MVB12 – Multivesicular body sorting factor 12 in Saccharomyces cerevisiae

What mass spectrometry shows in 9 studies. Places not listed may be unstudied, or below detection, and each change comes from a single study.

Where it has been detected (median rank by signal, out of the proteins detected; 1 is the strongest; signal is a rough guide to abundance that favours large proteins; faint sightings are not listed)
  cultured cells	#2100 of 3900 (7 studies, 1600 to 2700)

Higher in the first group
  clarified lysate of Saccharomyces cerevisiae BY4742 cells from log-phase culture; desiccated and rehydrated soluble fraction vs total lysate: 1.7x (n=3)

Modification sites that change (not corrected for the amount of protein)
  S94 phosphorylation (P42939): Saccharomyces cerevisiae cells grown in SD medium; PKA inhibitor vs untreated, in exponential growth: 3.9x lower (n=3)
  S94 phosphorylation (P42939): Saccharomyces cerevisiae BY4741 cells; starvation vs exponential growth: quantified only in Exponential (n=2)